# Danio rerio AP-3 complex subunit mu-2 (ap3m2) [A2CG10]

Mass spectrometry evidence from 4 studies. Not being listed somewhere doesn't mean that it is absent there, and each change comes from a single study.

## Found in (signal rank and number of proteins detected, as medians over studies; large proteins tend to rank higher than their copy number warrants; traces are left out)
PAC2 cells [#1400 of 6400 (1 study)]
larva [#1800 of 6000 (1 study)]
ventricle [#2800 of 5000 (1 study)]
atrium [#3100 of 5300 (1 study)]
larval trunk [#3600 of 5700 (1 study)]